PsbP domain-containing protein 1 chloroplastic (LOC100280179) in Zea mays

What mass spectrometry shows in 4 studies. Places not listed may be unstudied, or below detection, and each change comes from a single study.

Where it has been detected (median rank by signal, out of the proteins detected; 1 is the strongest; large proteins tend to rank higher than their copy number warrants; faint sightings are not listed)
• leaf: no. 540 of 1500 (2 studies, 460 to 610)
• leaf (Zea mays with Bipolaris maydis): no. 400 of 680 (1 study)

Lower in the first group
• PEG osmotic stress vs control in sensitive line — leaves of popcorn maize seedlings of the osmotic-sensitive inbred line 1877-3 — 6.5× (n=3)